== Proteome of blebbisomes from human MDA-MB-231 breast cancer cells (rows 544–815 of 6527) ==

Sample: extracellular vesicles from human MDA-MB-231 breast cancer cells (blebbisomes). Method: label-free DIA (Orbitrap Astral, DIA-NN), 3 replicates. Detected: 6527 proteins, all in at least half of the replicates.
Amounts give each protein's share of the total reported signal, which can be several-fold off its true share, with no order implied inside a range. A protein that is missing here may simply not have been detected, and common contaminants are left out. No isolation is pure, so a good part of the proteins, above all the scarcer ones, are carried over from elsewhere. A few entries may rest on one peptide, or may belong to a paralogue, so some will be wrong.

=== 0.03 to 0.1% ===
* ACSL4 – Long-chain-fatty-acid--CoA ligase 4 [O60488] — known location: mitochondrion and peroxisome
* ALDH18A1 – Delta-1-pyrroline-5-carboxylate synthase [P54886] — known location: mitochondrion
* ALDH9A1 – 4-trimethylaminobutyraldehyde dehydrogenase [P49189] — known location: cytoplasm and cytosol
* ANXA3 – Annexin A3 [P12429]
* CAPZB – F-actin-capping protein subunit beta [P47756] — known location: cytoplasm and cytoskeleton
* DIAPH1 – Protein diaphanous homolog 1 [O60610] — known location: cell membrane and cell projection
* EHD2 – EH domain-containing protein 2 [Q9NZN4] — known location: cell membrane and membrane
* EIF2B5 – Translation initiation factor eIF2B subunit epsilon [Q13144] — known location: cytoplasm and cytosol
* EIF3E – Eukaryotic translation initiation factor 3 subunit E [P60228] — known location: cytoplasm and nucleus
* HNRNPA2B1 – Heterogeneous nuclear ribonucleoproteins A2/B1 [P22626] — known location: nucleus and nucleoplasm
* HNRNPD – Heterogeneous nuclear ribonucleoprotein D0 [Q14103] — known location: nucleus and cytoplasm
* IDH3A – Isocitrate dehydrogenase [NAD] subunit alpha, mitochondrial [P50213] — known location: mitochondrion
* IPO5 – Importin-5 [O00410] — known location: cytoplasm and nucleus
* LRP10 – Low-density lipoprotein receptor-related protein 10 [Q7Z4F1] — known location: membrane and coated pit
* MRPS27 – Small ribosomal subunit protein mS27 [Q92552] — known location: cytoplasm and mitochondrion
* MYDGF – Myeloid-derived growth factor [Q969H8] — known location: secreted and endoplasmic reticulum
* NDUFA9 – NADH dehydrogenase [ubiquinone] 1 alpha subcomplex subunit 9, mitochondrial [Q16795] — known location: mitochondrion
* NDUFAF2 – NADH dehydrogenase [ubiquinone] 1 alpha subcomplex assembly factor 2 [Q8N183] — known location: mitochondrion
* NDUFB7 – NADH dehydrogenase [ubiquinone] 1 beta subcomplex subunit 7 [P17568] — known location: mitochondrion
* NDUFV2 – NADH dehydrogenase [ubiquinone] flavoprotein 2, mitochondrial [P19404] — known location: mitochondrion
* NMES1 – Normal mucosa of esophagus-specific gene 1 protein [Q9C002] — known location: nucleus
* NSDHL – Sterol-4-alpha-carboxylate 3-dehydrogenase, decarboxylating [Q15738] — known location: endoplasmic reticulum and lipid droplet
* PLXNB2 – Plexin-B2 [O15031] — known location: cell membrane
* PREB – Guanine nucleotide-exchange factor SEC12 [Q9HCU5] — known location: endoplasmic reticulum and nucleus
* PRMT5 – Protein arginine N-methyltransferase 5 [O14744] — known location: cytoplasm and nucleus
* PSMA4 – Proteasome subunit alpha type-4 [P25789] — known location: cytoplasm and nucleus
* PSMD13 – 26S proteasome non-ATPase regulatory subunit 13 [Q9UNM6]
* RNH1 – Ribonuclease inhibitor [P13489] — known location: cytoplasm and nucleus
* RUVBL1 – RuvB-like 1 [Q9Y265] — known location: nucleus and nucleoplasm
* SERPINE1 – Plasminogen activator inhibitor 1 [P05121] — known location: secreted
* SLC17A5 – Sialin [Q9NRA2] — known location: basolateral cell membrane and cytoplasmic vesicle
* SLC2A3 – Solute carrier family 2, facilitated glucose transporter member 3 [P11169] — known location: cell membrane and perikaryon
* SLC39A1 – Zinc transporter ZIP1 [Q9NY26] — known location: cell membrane and endoplasmic reticulum
* SPCS2 – Signal peptidase complex subunit 2 [Q15005] — known location: endoplasmic reticulum
* TIMM23 – Mitochondrial import inner membrane translocase subunit Tim23 [O14925] — known location: mitochondrion
* VPS26A – Vacuolar protein sorting-associated protein 26A [O75436] — known location: cytoplasm and endosome membrane
* YARS2 – Tyrosine--tRNA ligase, mitochondrial [Q9Y2Z4] — known location: mitochondrion

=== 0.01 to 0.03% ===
* ABHD10 – Palmitoyl-protein thioesterase ABHD10, mitochondrial [Q9NUJ1] — known location: mitochondrion
* ACP2 – Lysosomal acid phosphatase [P11117] — known location: lysosome
* ACSL3 – Fatty acid CoA ligase Acsl3 [O95573] — known location: mitochondrion and peroxisome
* AHNAK – Neuroblast differentiation-associated protein AHNAK [Q09666] — known location: nucleus
* AIFM1 – Apoptosis-inducing factor 1, mitochondrial [O95831] — known location: mitochondrion and cytoplasm
* AK4 – Adenylate kinase 4, mitochondrial [P27144] — known location: mitochondrion
* ALG2 – Alpha-1,3/1,6-mannosyltransferase ALG2 [Q9H553] — known location: endoplasmic reticulum
* ALG5 – Dolichyl-phosphate beta-glucosyltransferase [Q9Y673] — known location: endoplasmic reticulum
* ANTXR2 – Anthrax toxin receptor 2 [P58335] — known location: cell membrane and endoplasmic reticulum
* APH1A – Gamma-secretase subunit APH-1A [Q96BI3] — known location: endoplasmic reticulum and Golgi
* ARCN1 – Coatomer subunit delta [P48444] — known location: cytoplasm and Golgi
* ARHGAP1 – Rho GTPase-activating protein 1 [Q07960] — known location: cytoplasm
* ARL1 – ADP-ribosylation factor-like protein 1 [P40616] — known location: Golgi and membrane
* ARL6IP5 – PRA1 family protein 3 [O75915] — known location: endoplasmic reticulum and cell membrane
* ARPC2 – Actin-related protein 2/3 complex subunit 2 [O15144] — known location: cytoplasm and cytoskeleton
* ARPC5 – Actin-related protein 2/3 complex subunit 5 [O15511] — known location: cytoplasm and cytoskeleton
* ASPH – Aspartyl/asparaginyl beta-hydroxylase [Q12797] — known location: endoplasmic reticulum and sarcoplasmic reticulum membrane
* ATL3 – Atlastin-3 [Q6DD88] — known location: endoplasmic reticulum
* ATP2B4 – Plasma membrane calcium-transporting ATPase 4 [P23634] — known location: cell membrane and cell projection
* ATP5F1D – ATP synthase F(1) complex subunit delta, mitochondrial [P30049] — known location: mitochondrion
* B2M – Beta-2-microglobulin [P61769] — known location: secreted and cell surface
* CACYBP – Calcyclin-binding protein [Q9HB71] — known location: nucleus and cytoplasm
* CAD – Multifunctional protein CAD [P27708] — known location: cytoplasm and nucleus
* CALB2 – Calretinin [P22676] — known location: synapse and cell projection
* CAPG – Macrophage-capping protein [P40121] — known location: nucleus and cytoplasm
* CAVIN1 – Caveolae-associated protein 1 [Q6NZI2] — known location: membrane and caveola
* CD46 – Membrane cofactor protein [P15529] — known location: cytoplasmic vesicle and secretory vesicle
* CD47 – Leukocyte surface antigen CD47 [Q08722] — known location: cell membrane
* CD83 – CD83 antigen [Q01151] — known location: membrane
* CEPT1 – Choline/ethanolaminephosphotransferase 1 [Q9Y6K0] — known location: endoplasmic reticulum and nucleus
* CHMP4B – Charged multivesicular body protein 4b [Q9H444] — known location: cytoplasm and cytosol
* CIT – Citron Rho-interacting kinase [O14578] — known location: cytoplasm
* CLPTM1 – Putative lipid scramblase CLPTM1 [O96005] — known location: membrane
* COLGALT1 – Procollagen galactosyltransferase 1 [Q8NBJ5] — known location: endoplasmic reticulum
* COPB1 – Coatomer subunit beta [P53618] — known location: cytoplasm and Golgi
* COPZ1 – Coatomer subunit zeta-1 [P61923] — known location: cytoplasm and Golgi
* COX20 – Cytochrome c oxidase assembly protein COX20, mitochondrial [Q5RI15] — known location: mitochondrion
* CPOX – Oxygen-dependent coproporphyrinogen-III oxidase, mitochondrial [P36551] — known location: mitochondrion
* CSNK2A1 – Casein kinase II subunit alpha [P68400] — known location: nucleus
* CSTB – Cystatin-B [P04080] — known location: cytoplasm and nucleus
* CXADR – Coxsackievirus and adenovirus receptor [P78310] — known location: cell membrane and basolateral cell membrane
* CYP51A1 – Lanosterol 14-alpha demethylase [Q16850] — known location: endoplasmic reticulum and microsome membrane
* CYRIB – CYFIP-related Rac1 interactor B [Q9NUQ9] — known location: membrane and mitochondrion
* DAG1 – Dystroglycan 1 [Q14118] — known location: secreted and extracellular space
* DARS1 – Aspartate--tRNA ligase, cytoplasmic [P14868] — known location: cytoplasm and cytosol
* DHODH – Dihydroorotate dehydrogenase (quinone), mitochondrial [Q02127] — known location: mitochondrion
* DHX30 – ATP-dependent RNA helicase DHX30 [Q7L2E3] — known location: cytoplasm and mitochondrion
* DNAJC11 – DnaJ homolog subfamily C member 11 [Q9NVH1] — known location: mitochondrion
* DNAJC19 – Mitochondrial import inner membrane translocase subunit TIM14 [Q96DA6] — known location: mitochondrion
* DOCK9 – Dedicator of cytokinesis protein 9 [Q9BZ29] — known location: endomembrane system
* DPM3 – Dolichol-phosphate mannosyltransferase subunit 3 [Q9P2X0] — known location: endoplasmic reticulum
* DYSF – Dysferlin [O75923] — known location: cell membrane and sarcolemma
* ECH1 – Delta(3,5)-Delta(2,4)-dienoyl-CoA isomerase, mitochondrial [Q13011] — known location: mitochondrion and peroxisome
* ECI1 – Enoyl-CoA delta isomerase 1, mitochondrial [P42126] — known location: mitochondrion
* EIF2S1 – Eukaryotic translation initiation factor 2 subunit 1 [P05198] — known location: cytoplasm and stress granule
* EIF2S3 – Eukaryotic translation initiation factor 2 subunit 3 [P41091] — known location: cytoplasm and cytosol
* EIF3B – Eukaryotic translation initiation factor 3 subunit B [P55884] — known location: cytoplasm and stress granule
* EIF3C – Eukaryotic translation initiation factor 3 subunit C [Q99613] — known location: cytoplasm
* EIF3F – Eukaryotic translation initiation factor 3 subunit F [O00303] — known location: cytoplasm
* EIF4G1 – Eukaryotic translation initiation factor 4 gamma 1 [Q04637] — known location: cytoplasm and nucleus
* EIF6 – Eukaryotic translation initiation factor 6 [P56537] — known location: cytoplasm and nucleus
* EMC6 – ER membrane protein complex subunit 6 [Q9BV81] — known location: endoplasmic reticulum
* ERGIC1 – Endoplasmic reticulum-Golgi intermediate compartment protein 1 [Q969X5] — known location: endoplasmic reticulum and Golgi
* ERLIN2 – Erlin-2 [O94905] — known location: endoplasmic reticulum
* ERP44 – Endoplasmic reticulum resident protein 44 [Q9BS26] — known location: endoplasmic reticulum
* ESYT2 – Extended synaptotagmin-2 [A0FGR8] — known location: cell membrane and endoplasmic reticulum
* F11R – Junctional adhesion molecule A [Q9Y624] — known location: cell junction and tight junction
* FRMD6 – FERM domain-containing protein 6 [Q96NE9] — known location: cytoplasm and cell membrane
* G6PD – Glucose-6-phosphate 1-dehydrogenase [P11413] — known location: cytoplasm and cytosol
* GARS1 – Glycine--tRNA ligase [P41250] — known location: cytoplasm and cell projection
* GART – Trifunctional purine biosynthetic protein adenosine-3 [P22102]
* GBA1 – Lysosomal acid glucosylceramidase [P04062] — known location: lysosome
* GDI2 – Rab GDP dissociation inhibitor beta [P50395] — known location: cytoplasm and membrane
* GET3 – ATPase GET3 [O43681] — known location: cytoplasm and endoplasmic reticulum
* GFM1 – Elongation factor G, mitochondrial [Q96RP9] — known location: mitochondrion
* GLO1 – Lactoylglutathione lyase [Q04760]
* GLRX3 – Glutaredoxin-3 [O76003] — known location: cytoplasm and cytosol
* GNAI3 – Guanine nucleotide-binding protein G(i) subunit alpha-3 [P08754] — known location: cytoplasm and cell membrane
* GPAA1 – GPI-anchor transamidase component GPAA1 [O43292] — known location: endoplasmic reticulum
* GPI – Glucose-6-phosphate isomerase [P06744] — known location: cytoplasm and secreted
* GPX8 – Probable glutathione peroxidase 8 [Q8TED1] — known location: membrane
* GRSF1 – G-rich sequence factor 1 [Q12849] — known location: mitochondrion and cytoplasm
* GSTK1 – Glutathione S-transferase kappa 1 [Q9Y2Q3] — known location: peroxisome
* GSTP1 – Glutathione S-transferase P [P09211] — known location: cytoplasm and mitochondrion
* HARS1 – Histidine--tRNA ligase, cytoplasmic [P12081] — known location: cytoplasm
* HCCS – Holocytochrome c-type synthase [P53701] — known location: mitochondrion and membrane
* HEXB – Beta-hexosaminidase subunit beta [P07686] — known location: lysosome and cytoplasmic vesicle
* HNRNPK – Heterogeneous nuclear ribonucleoprotein K [P61978] — known location: cytoplasm and nucleus
* HPCAL1 – Hippocalcin-like protein 1 [P37235] — known location: membrane
* HSP90AB4P – Putative heat shock protein HSP 90-beta 4 [Q58FF6] — known location: cytoplasm
* HSPA4 – Heat shock 70 kDa protein 4 [P34932] — known location: cytoplasm
* HSPB1 – Heat shock protein beta-1 [P04792] — known location: cytoplasm and nucleus
* HSPH1 – Heat shock protein 105 kDa [Q92598] — known location: cytoplasm
* ICAM1 – Intercellular adhesion molecule 1 [P05362] — known location: membrane
* IDH2 – Isocitrate dehydrogenase [NADP], mitochondrial [P48735] — known location: mitochondrion
* IGF2R – Cation-independent mannose-6-phosphate receptor [P11717] — known location: Golgi and endosome membrane
* IMPDH2 – Inosine-5'-monophosphate dehydrogenase 2 [P12268] — known location: cytoplasm and nucleus
* ITGAV – Integrin alpha-V [P06756] — known location: cell membrane and cell junction
* ITM2C – Integral membrane protein 2C [Q9NQX7] — known location: lysosome and cell membrane
* JAGN1 – Protein jagunal homolog 1 [Q8N5M9] — known location: endoplasmic reticulum
* KIAA1549 – UPF0606 protein KIAA1549 [Q9HCM3] — known location: membrane and cell projection
* KIF14 – Kinesin-like protein KIF14 [Q15058] — known location: nucleus and cytoplasm
* KIF5B – Kinesin-1 heavy chain [P33176] — known location: cytoplasm and cytoskeleton
* LACTB – Serine beta-lactamase-like protein LACTB, mitochondrial [P83111] — known location: mitochondrion
* LARS1 – Leucine--tRNA ligase, cytoplasmic [Q9P2J5] — known location: cytoplasm
* LASP1 – LIM and SH3 domain protein 1 [Q14847] — known location: cytoplasm and cell cortex
* LMAN1 – Protein ERGIC-53 [P49257] — known location: endoplasmic reticulum and Golgi
* LMNA – Prelamin-A/C [P02545] — known location: nucleus and nucleoplasm
* LRRC8A – Volume-regulated anion channel subunit LRRC8A [Q8IWT6] — known location: cell membrane and lysosome
* MACROH2A1 – Core histone macro-H2A.1 [O75367] — known location: nucleus and chromosome
* MAIP1 – m-AAA protease-interacting protein 1, mitochondrial [Q8WWC4] — known location: mitochondrion
* MAP1LC3B2 – Microtubule-associated protein 1 light chain 3 beta 2 [A6NCE7] — known location: cytoplasmic vesicle and autophagosome membrane
* MELTF – Melanotransferrin [P08582] — known location: cell membrane
* MFGE8 – Lactadherin [Q08431] — known location: membrane and secreted
* MOGS – Mannosyl-oligosaccharide glucosidase [Q13724] — known location: endoplasmic reticulum
* MPDU1 – Mannose-P-dolichol utilization defect 1 protein [O75352] — known location: membrane
* MRPL11 – Large ribosomal subunit protein uL11m [Q9Y3B7] — known location: mitochondrion
* MRPL21 – Large ribosomal subunit protein bL21m [Q7Z2W9] — known location: mitochondrion
* MRPL24 – Large ribosomal subunit protein uL24m [Q96A35] — known location: mitochondrion
* MRPL38 – Large ribosomal subunit protein mL38 [Q96DV4] — known location: mitochondrion
* MRPL39 – Large ribosomal subunit protein mL39 [Q9NYK5] — known location: mitochondrion
* MRPL4 – Large ribosomal subunit protein uL4m [Q9BYD3] — known location: mitochondrion
* MRPL43 – Large ribosomal subunit protein mL43 [Q8N983] — known location: mitochondrion
* MRPL44 – Large ribosomal subunit protein mL44 [Q9H9J2] — known location: mitochondrion
* MRPL45 – Large ribosomal subunit protein mL45 [Q9BRJ2] — known location: mitochondrion
* MRPL50 – Large ribosomal subunit protein mL50 [Q8N5N7] — known location: mitochondrion
* MRPS22 – Small ribosomal subunit protein mS22 [P82650] — known location: mitochondrion
* MT-CYB – Cytochrome b [P00156] — known location: mitochondrion
* NAA15 – N-alpha-acetyltransferase 15, NatA auxiliary subunit [Q9BXJ9] — known location: cytoplasm and nucleus
* NAPA – Alpha-soluble NSF attachment protein [P54920] — known location: cell membrane
* NCL – Nucleolin [P19338] — known location: nucleus and nucleolus
* NCLN – BOS complex subunit NCLN [Q969V3] — known location: endoplasmic reticulum
* NDUFA10 – NADH dehydrogenase [ubiquinone] 1 alpha subcomplex subunit 10, mitochondrial [O95299] — known location: mitochondrion
* NDUFA11 – NADH dehydrogenase [ubiquinone] 1 alpha subcomplex subunit 11 [Q86Y39] — known location: mitochondrion
* NDUFA8 – NADH dehydrogenase [ubiquinone] 1 alpha subcomplex subunit 8 [P51970] — known location: mitochondrion
* NDUFAF3 – NADH dehydrogenase [ubiquinone] 1 alpha subcomplex assembly factor 3 [Q9BU61] — known location: nucleus and mitochondrion
* NDUFB5 – NADH dehydrogenase [ubiquinone] 1 beta subcomplex subunit 5, mitochondrial [O43674] — known location: mitochondrion
* NDUFC2 – NADH dehydrogenase [ubiquinone] 1 subunit C2 [O95298] — known location: mitochondrion
* NDUFS1 – NADH-ubiquinone oxidoreductase 75 kDa subunit, mitochondrial [P28331] — known location: mitochondrion
* NDUFS7 – NADH dehydrogenase [ubiquinone] iron-sulfur protein 7, mitochondrial [O75251] — known location: mitochondrion
* NDUFS8 – NADH dehydrogenase [ubiquinone] iron-sulfur protein 8, mitochondrial [O00217] — known location: mitochondrion
* NME2 – Nucleoside diphosphate kinase B [P22392] — known location: cytoplasm and cell projection
* NPC1 – NPC intracellular cholesterol transporter 1 [O15118] — known location: late endosome membrane and lysosome
* NPM1 – Nucleophosmin [P06748] — known location: nucleus and nucleolus
* NUDCD1 – NudC domain-containing protein 1 [Q96RS6] — known location: cytoplasm and nucleus
* NUMB – Protein numb homolog [P49757] — known location: cell membrane and endosome membrane
* PA2G4 – Proliferation-associated protein 2G4 [Q9UQ80] — known location: cytoplasm and nucleus
* PABPC4 – Polyadenylate-binding protein 4 [Q13310] — known location: cytoplasm
* PAFAH1B1 – Platelet-activating factor acetylhydrolase IB subunit beta [P43034] — known location: cytoplasm and cytoskeleton
* PAICS – Bifunctional phosphoribosylaminoimidazole carboxylase/phosphoribosylaminoimidazole succinocarboxamide synthetase [P22234]
* PAK2 – Serine/threonine-protein kinase PAK 2 [Q13177] — known location: cytoplasm and nucleus
* PC – Pyruvate carboxylase, mitochondrial [P11498] — known location: mitochondrion
* PDPR – Pyruvate dehydrogenase phosphatase regulatory subunit, mitochondrial [Q8NCN5] — known location: mitochondrion
* PFKP – ATP-dependent 6-phosphofructokinase, platelet type [Q01813] — known location: cytoplasm
* PGD – 6-phosphogluconate dehydrogenase, decarboxylating [P52209] — known location: cytoplasm
* PGLS – 6-phosphogluconolactonase [O95336] — known location: cytoplasm
* PNPT1 – Polyribonucleotide nucleotidyltransferase 1, mitochondrial [Q8TCS8] — known location: cytoplasm and mitochondrion
* POLDIP2 – Polymerase delta-interacting protein 2 [Q9Y2S7] — known location: mitochondrion and nucleus
* PPA2 – Inorganic pyrophosphatase 2, mitochondrial [Q9H2U2] — known location: mitochondrion
* PPP2CA – Serine/threonine-protein phosphatase 2A catalytic subunit alpha isoform [P67775] — known location: cytoplasm and nucleus
* PRDX2 – Peroxiredoxin-2 [P32119] — known location: cytoplasm
* PRPS2 – Ribose-phosphate pyrophosphokinase 2 [P11908]
* PSAP – Prosaposin [P07602] — known location: lysosome and secreted
* PSMA2 – Proteasome subunit alpha type-2 [P25787] — known location: cytoplasm and nucleus
* PSMA5 – Proteasome subunit alpha type-5 [P28066] — known location: cytoplasm and nucleus
* PSMA6 – Proteasome subunit alpha type-6 [P60900] — known location: cytoplasm and nucleus
* PSMA7 – Proteasome subunit alpha type-7 [O14818] — known location: cytoplasm and nucleus
* PSMB1 – Proteasome subunit beta type-1 [P20618] — known location: cytoplasm and nucleus
* PSMB6 – Proteasome subunit beta type-6 [P28072] — known location: cytoplasm and nucleus
* PSMC1 – 26S proteasome regulatory subunit 4 [P62191] — known location: cytoplasm and nucleus
* PSMC2 – 26S proteasome regulatory subunit 7 [P35998] — known location: cytoplasm
* PSMD11 – 26S proteasome non-ATPase regulatory subunit 11 [O00231] — known location: nucleus and cytoplasm
* PSMD14 – 26S proteasome non-ATPase regulatory subunit 14 [O00487]
* PSMD3 – 26S proteasome non-ATPase regulatory subunit 3 [O43242]
* PSME1 – Proteasome activator complex subunit 1 [Q06323]
* PTCD3 – Small ribosomal subunit protein mS39 [Q96EY7] — known location: mitochondrion
* PTDSS1 – Phosphatidylserine synthase 1 [P48651] — known location: endoplasmic reticulum
* PTDSS2 – Phosphatidylserine synthase 2 [Q9BVG9] — known location: endoplasmic reticulum
* PTPRJ – Receptor-type tyrosine-protein phosphatase eta [Q12913] — known location: cell membrane and cell projection
* RAB5A – Ras-related protein Rab-5A [P20339] — known location: cell membrane and early endosome membrane
* RARS1 – Arginine--tRNA ligase, cytoplasmic [P54136] — known location: cytoplasm and cytosol
* RER1 – Protein RER1 [O15258] — known location: Golgi
* RHOC – Rho-related GTP-binding protein RhoC [P08134] — known location: cell membrane and cleavage furrow
* RPL14 – Large ribosomal subunit protein eL14 [P50914] — known location: cytoplasm
* RPL18A – Large ribosomal subunit protein eL20 [Q02543] — known location: cytoplasm
* RPL27A – Large ribosomal subunit protein uL15 [P46776] — known location: cytoplasm
* RPL34 – Large ribosomal subunit protein eL34 [P49207] — known location: cytoplasm and cytosol
* RPL35 – Large ribosomal subunit protein uL29 [P42766] — known location: cytoplasm
* RPS14 – Small ribosomal subunit protein uS11 [P62263] — known location: cytoplasm and nucleus
* S100A11 – Protein S100-A11 [P31949] — known location: cytoplasm and nucleus
* SBDS – Ribosome maturation protein SBDS [Q9Y3A5] — known location: cytoplasm and nucleus
* SCAMP3 – Secretory carrier-associated membrane protein 3 [O14828] — known location: membrane
* SCAMP4 – Secretory carrier-associated membrane protein 4 [Q969E2] — known location: membrane
* SCO2 – Protein SCO2 homolog, mitochondrial [O43819] — known location: mitochondrion
* SDC4 – Syndecan-4 [P31431] — known location: membrane and secreted
* SEC62 – Translocation protein SEC62 [Q99442] — known location: endoplasmic reticulum
* SEC63 – Translocation protein SEC63 homolog [Q9UGP8] — known location: endoplasmic reticulum
* SFXN2 – Sideroflexin-2 [Q96NB2] — known location: mitochondrion
* SLC20A1 – Sodium-dependent phosphate transporter 1 [Q8WUM9] — known location: cell membrane
* SLC25A12 – Electrogenic aspartate/glutamate antiporter SLC25A12, mitochondrial [O75746] — known location: mitochondrion
* SLC38A1 – Sodium-coupled neutral amino acid symporter 1 [Q9H2H9] — known location: cell membrane
* SLC52A2 – Solute carrier family 52, riboflavin transporter, member 2 [Q9HAB3] — known location: cell membrane
* SLC5A6 – Sodium-dependent multivitamin transporter [Q9Y289] — known location: cell membrane and apical cell membrane
* SLC6A6 – Sodium- and chloride-dependent taurine transporter [P31641] — known location: cell membrane
* SPCS3 – Signal peptidase complex subunit 3 [P61009] — known location: endoplasmic reticulum
* SPPL2A – Signal peptide peptidase-like 2A [Q8TCT8] — known location: late endosome membrane and lysosome
* SPTLC1 – Serine palmitoyltransferase 1 [O15269] — known location: endoplasmic reticulum
* SRM – Spermidine synthase [P19623]
* SRPRB – Signal recognition particle receptor subunit beta [Q9Y5M8] — known location: endoplasmic reticulum
* ST13 – Hsc70-interacting protein [P50502] — known location: cytoplasm
* STMN1 – Stathmin [P16949] — known location: cytoplasm and cytoskeleton
* STOM – Stomatin [P27105] — known location: cell membrane and cytoplasm
* TACSTD2 – Tumor-associated calcium signal transducer 2 [P09758] — known location: membrane
* TAP1 – Antigen peptide transporter 1 [Q03518] — known location: endoplasmic reticulum
* TBRG4 – FAST kinase domain-containing protein 4 [Q969Z0] — known location: mitochondrion
* TECR – Very-long-chain enoyl-CoA reductase [Q9NZ01] — known location: endoplasmic reticulum
* THEM6 – Protein THEM6 [Q8WUY1] — known location: secreted
* TIMM29 – Mitochondrial import inner membrane translocase subunit Tim29 [Q9BSF4] — known location: mitochondrion
* TIMM44 – Mitochondrial import inner membrane translocase subunit TIM44 [O43615] — known location: mitochondrion
* TMED4 – Transmembrane emp24 domain-containing protein 4 [Q7Z7H5] — known location: endoplasmic reticulum
* TMEM14C – Transmembrane protein 14C [Q9P0S9] — known location: mitochondrion
* TMEM165 – Putative divalent cation/proton antiporter TMEM165 [Q9HC07] — known location: Golgi
* TMEM167A – Protein kish-A [Q8TBQ9] — known location: Golgi
* TMEM256 – Transmembrane protein 256 [Q8N2U0] — known location: membrane
* TMEM59 – Transmembrane protein 59 [Q9BXS4] — known location: late endosome membrane and lysosome
* TPM3 – Tropomyosin alpha-3 chain [P06753] — known location: cytoplasm and cytoskeleton
* TPT1 – Translationally-controlled tumor protein [P13693] — known location: cytoplasm
* TRAM2 – Translocating chain-associated membrane protein 2 [Q15035] — known location: membrane
* TSN – Translin [Q15631] — known location: cytoplasm and nucleus
* TXNDC12 – Thioredoxin domain-containing protein 12 [O95881] — known location: endoplasmic reticulum
* UBE3C – Ubiquitin-protein ligase E3C [Q15386]
* UGP2 – UTP--glucose-1-phosphate uridylyltransferase [Q16851] — known location: cytoplasm
* VPS13C – Intermembrane lipid transfer protein VPS13C [Q709C8] — known location: mitochondrion and lipid droplet
* XPO1 – Exportin-1 [O14980] — known location: cytoplasm and nucleus
* YBX1 – Y-box-binding protein 1 [P67809] — known location: cytoplasm and nucleus